# Mus musculus Pstpip1 (Proline-serine-threonine phosphatase-interacting protein 1) [P97814]

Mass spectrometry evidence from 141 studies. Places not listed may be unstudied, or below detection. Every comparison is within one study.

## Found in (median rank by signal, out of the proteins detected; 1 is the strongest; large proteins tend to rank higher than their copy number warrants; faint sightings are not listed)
* osteoclasts; rank 520 of 3400 (1 study)
* bone marrow neutrophils; rank 670 of 4000 (3 studies, 560 to 1200)
* naive CD4+ T cells; rank 670 of 3800 (3 studies, 530 to 2000)
* activated CD4+ T cells; rank 750 of 4600 (2 studies, 640 to 850)
* γδT17 cells; rank 880 of 6100 (1 study)
* bone marrow inflammatory monocytes; rank 1000 of 6700 (1 study)
* femur; rank 1000 of 6200 (1 study)
* Hoxb8-derived neutrophils; rank 850 of 3900 (1 study)
* lung neutrophils; rank 890 of 4000 (2 studies)
* forearm bone; rank 1100 of 6400 (1 study)
* activated splenocytes; rank 1000 of 5000 (1 study)
* induced regulatory T cells; rank 930 of 3800 (1 study)
* pelvis; rank 1200 of 6100 (1 study)
* cytotoxic T cells; rank 1300 of 6600 (5 studies, 920 to 1400)
* T cells; rank 1400 of 6100 (3 studies, 1200 to 2000)
* calvaria; rank 1300 of 4600 (1 study)
* Th2 cells; rank 1600 of 7200 (2 studies, 1200 to 2100)
* blood basophils; rank 1200 of 3700 (1 study)
* monocytic MDSCs; rank 860 of 1900 (1 study)
* bone marrow-derived macrophages; rank 1600 of 5600 (10 studies, middle half 1400 to 1700)
* AML cells; rank 1600 of 5600 (1 study)
* blood myeloid cells; rank 1700 of 6000 (1 study)
* CD8+ T cells; rank 1800 of 6500 (15 studies, middle half 1200 to 2000)
* CD4+ T cells; rank 1900 of 7100 (7 studies, 620 to 3100)
* Hoxb8-derived macrophages; rank 1600 of 5100 (2 studies, 1500 to 1700)
* blood progenitor cells; rank 2200 of 8300 (1 study)
* lymph node T cells; rank 2000 of 7000 (1 study)
* natural killer cells; rank 1600 of 4600 (2 studies, 860 to 2400)
* preosteoclasts; rank 1800 of 5600 (1 study)
* spleen T cells; rank 1400 of 3300 (1 study)
* immortalized bone marrow-derived macrophages; rank 1600 of 3900 (4 studies, 1000 to 2200)
* Th17 cells; rank 1800 of 4600 (2 studies, 1500 to 2000)
* T-cell blasts; rank 1700 of 4100 (1 study)
* macrophages; rank 2000 of 5500 (2 studies, 1200 to 2700)
* J774A.1 cells; rank 2000 of 5900 (1 study)
* naive CD8+ T cells; rank 1800 of 4700 (2 studies, 1500 to 2200)
* RAW264.7 cells (Mus musculus with Streptococcus suis); rank 1400 of 2800 (1 study)
* bone marrow monocytes; rank 1800 of 4100 (1 study)
* synovial fluid; rank 1200 of 2000 (1 study)
* kidney abscess (Mus musculus with Staphylococcus aureus); rank 1300 of 2100 (1 study)
* thymus; rank 2700 of 7800 (3 studies, 2000 to 2800)
* bone marrow-derived macrophages (Mus musculus with Mycobacterium avium); rank 1400 of 2100 (1 study)
* lung fibroblasts; rank 2700 of 7100 (1 study)
* bone marrow; rank 2500 of 6200 (3 studies, 1600 to 2600)
* leukemia stem cells; rank 2500 of 6100 (2 studies, 930 to 4100)
* spleen; rank 3000 of 8300 (5 studies, 2700 to 6300)
* Hoxb8 progenitor cells; rank 2300 of 4800 (1 study)
* spinal cord macrophages; rank 3000 of 8400 (1 study)
* IMG microglial cells; rank 2900 of 7700 (2 studies, 2800 to 3000)
* immortalized macrophages; rank 2000 of 3400 (2 studies, 1000 to 2900)
* late 1-cell embryo; rank 2400 of 5200 (2 studies, 2200 to 2700)
* RAW264.7 cells; rank 2500 of 5300 (3 studies, 1900 to 2600)
* late 2-cell embryo; rank 2500 of 5200 (2 studies, 2100 to 2900)
* mast cells; rank 2800 of 6600 (1 study)
* MII oocytes; rank 2500 of 5200 (2 studies, 2100 to 2900)
* podocytes; rank 3000 of 7400 (1 study)
* gonadal white adipocytes; rank 3200 of 7600 (1 study)
* lineage-negative bone marrow cells; rank 2300 of 4000 (1 study)
* hematopoietic progenitor cells; rank 3000 of 6600 (1 study)
* colon; rank 3300 of 7500 (1 study)
* full-grown oocytes; rank 2500 of 4200 (1 study)
* MutuDC cells; rank 3100 of 6400 (1 study)
* mini-oocytes; rank 3100 of 6000 (1 study)
* BV-2 cells; rank 3200 of 6200 (3 studies, 1800 to 3900)
* spleen B cells; rank 3200 of 5900 (2 studies, 3000 to 3300)
* B cells; rank 3500 of 6800 (2 studies, 3400 to 3600)
* BMA3.1A7 cells; rank 3300 of 5500 (1 study)
* pericytes; rank 3200 of 5000 (1 study)
* N9 microglia; rank 3700 of 6300 (1 study)
* lung; rank 4200 of 6500 (4 studies, 2700 to 5800)
* cultured microglia; rank 4400 of 7000 (1 study)
* activated B cells; rank 4700 of 7800 (2 studies, 4600 to 4700)
* ML-1 cells; rank 4800 of 7000 (1 study)
* embryonic fibroblasts; rank 5100 of 7800 (2 studies, 4000 to 6200)

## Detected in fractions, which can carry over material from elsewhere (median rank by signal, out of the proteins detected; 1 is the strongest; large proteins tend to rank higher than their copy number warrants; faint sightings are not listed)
* cytotoxic T cells, extracellular vesicles; rank 150 of 1500 (1 study)
* RAW264.7 osteoclast-like cells, extracellular vesicles; rank 100 of 610 (1 study)
* RAW264.7 cells, exosomes; rank 130 of 790 (1 study)
* bone marrow neutrophils, neutrophil extracellular traps; rank 570 of 4600 (1 study)
* T-cell blasts, exosomes; rank 470 of 3100 (1 study)
* T-cell blasts, T-cell immunological synaptosomes; rank 670 of 3300 (1 study)
* bone marrow neutrophils, neutrophil extracellular traps (Mus musculus with SFTS virus); rank 760 of 4200 (1 study)
* bone marrow, cytoplasm; rank 1600 of 7300 (1 study)
* bone marrow, membranes; rank 2500 of 8500 (1 study)

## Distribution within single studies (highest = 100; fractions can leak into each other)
* bone marrow 100, lung 32, spleen 31

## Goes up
* medium from Atg7 knockout adipocytes vs medium from wild type adipocytes, both on high-fat diet [medium conditioned for 24 h by gonadal white adipose tissue adipocytes from high-fat-diet-fed mice]: 1.9-fold (n=4)
* day 4 neutrophils vs day 0 progenitors, control cells [neutrophils differentiated from mouse Hoxb8 cells for 4 days vs mouse Hoxb8 cell-derived progenitors, before differentiation]: 4.3-fold (n=3)
* Pam3CSK4 (100 ng/mL, 6 h) vs untreated [immortalized bone-marrow-derived macrophages from mice]: 2.4-fold (n=3)
* transfected Kdo2-lipid A (1 ng/mL, 24 h) vs untreated [immortalized bone-marrow-derived macrophages from mice]: 1.9-fold (n=3)
* Pam3CSK4 priming then transfected Kdo2-lipid A vs untreated [immortalized bone-marrow-derived macrophages from mice]: 2.3-fold (n=3)
* Pam3CSK4 priming then transfected lipid IVa vs untreated [immortalized bone-marrow-derived macrophages from mice]: 2.4-fold (n=3)
* bleomycin-induced fibrosis at day 28 vs healthy day 0 [lung tissue of mice]: 1.7-fold (n=4)
* IgE and IL-33 vs untreated [cultured primary mouse mast cells]: 2-fold (n=4)
* IFN-γ activation vs resting [phagosomes isolated from RAW264.7 mouse macrophages]: quantified only in IFN-γ (n=3)
* Psmb7 knockout vs ROSA control knockout, untreated [RAW264.7-Dox-Cas9 mouse macrophage cells with Cas9 induced by doxycycline]: 1.5-fold (n=3)
* Pkp2 conditional knockout vs control [right ventricle of mice]: 2.4-fold (n=5)
* imiquimod with vehicle gel vs vehicle gel only [back skin of adult mice]: 4.1-fold (n=6)

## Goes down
* anti-IgM (40 h) vs naive [B cells purified from lymph nodes of adult C57BL/6 mice]: 1.8-fold (n=3)
* anti-IgM + anti-CD40 (40 h) vs naive [B cells purified from lymph nodes of adult C57BL/6 mice]: 2-fold (n=3)
* anti-IgM + anti-CD40 + IL-4 (40 h) vs naive [B cells purified from lymph nodes of adult C57BL/6 mice]: 2.3-fold (n=3)
* anti-IgM + IL-4 (40 h) vs naive [B cells purified from lymph nodes of adult C57BL/6 mice]: 2.1-fold (n=3)
* 4 weeks vs 1 week of age [brain of C57BL/6J mice]: 1.6-fold (n=9)
* CD3/CD28 activation for 24 h vs non-stimulated, empty vector [primary CD4+ T cells from mice transduced with an empty vector]: 1.9-fold (n=4)
* CD3/CD28 activation for 48 h vs non-stimulated, empty vector [primary CD4+ T cells from mice transduced with an empty vector]: 1.8-fold (n=4)
* CpG ODN 1668 vs vehicle control [CD8+ T cells from mouse spleen expanded ex vivo]: 1.9-fold (n=5)
* CD3/CD28 stimulation for 48 h vs not stimulated, Foxk1 knockout [CD8+ T cells from wild-type mice]: 2-fold (n=4)
* extracellular lipid IVa vs extracellular Kdo2-lipid A (1 ng/mL, 24 h) [immortalized bone-marrow-derived macrophages from mice]: 2.2-fold (n=3)
* IL-4 vs untreated [cultured primary mouse mast cells]: 1.5-fold (n=4)
* Ndufs4 knockout vs non-targeting control [allograft tumors of mouse melanoma cells grown in C57BL/6 mice]: 2-fold (n=4)
* tirapazamine-resistant subline (kept in 5 µM tirapazamine) vs parental line [mouse MH22a hepatoma cells]: 1.4-fold (n=3)
* 24 h activation with anti-CD3/CD28 vs resting, young mice [naive CD4+ T cells purified from spleens of mice]: 1.7-fold (n=3)
* cligosiban vs vehicle gel, both with imiquimod [back skin of adult mice]: 1.5-fold (n=6)

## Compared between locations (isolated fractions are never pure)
* TIS vs parental cell lysate [Mus musculus T-cell blasts]: 6.6-fold higher (n=3)
* exosomes vs parental cell lysate [Mus musculus T-cell blasts]: 17-fold higher (n=3)
* TIS vs parental cell lysate [Mus musculus T-cell blasts]: 9.1-fold higher (n=3)
* exosomes vs parental cell lysate [Mus musculus T-cell blasts]: 7-fold higher (n=3)
* CD8+ vs CD4+ T-cell blast lysate [Mus musculus T-cell blasts]: 1.8-fold higher (n=3)
* thymus vs spleen [Mus musculus]: 1.7-fold higher (n=3)

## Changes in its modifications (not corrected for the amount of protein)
* S298 phosphorylation (P97814): quizartinib (24 h) vs untreated [mouse Ba/F3 cells expressing FLT3-ITD with the insertion in the juxtamembrane domain]: 1.6-fold lower (n=4)
* S298 phosphorylation (P97814): p38a deletion (4-hydroxytamoxifen) vs ethanol vehicle [mouse mammary tumour cells with a conditional p38a (Mapk14) allele, SILAC-labelled cultures, phosphopeptide-enriched]: 2-fold higher (n=7)
* S312 phosphorylation (P97814): quizartinib (24 h) vs untreated [mouse Ba/F3 cells expressing FLT3-ITD with the insertion in the juxtamembrane domain]: 1.6-fold lower (n=4)
* S312 and/or S318 phosphorylation (P97814): 450 mOsm/l medium vs 350 mOsm/l control, both at 37 °C [quiescent primary lung fibroblasts from mice, grown to confluence in culture]: 1.4-fold lower (n=2)
* S318 phosphorylation (P97814): full-length Fgfr2 overexpression vs GFP [mouse NMuMG mammary epithelial cells stably expressing the indicated construct]: 2.4-fold higher (n=4)
* S318 phosphorylation (P97814): Fgfr2 lacking exon 18 overexpression vs GFP [mouse NMuMG mammary epithelial cells stably expressing the indicated construct]: 3.2-fold higher (n=4)
* S318 phosphorylation (P97814): Fgfr2 lacking exon 18 fused to Bicc1 vs full-length Fgfr2 fused to Bicc1 [mouse NMuMG mammary epithelial cells stably expressing the indicated construct]: 1.6-fold higher (n=3)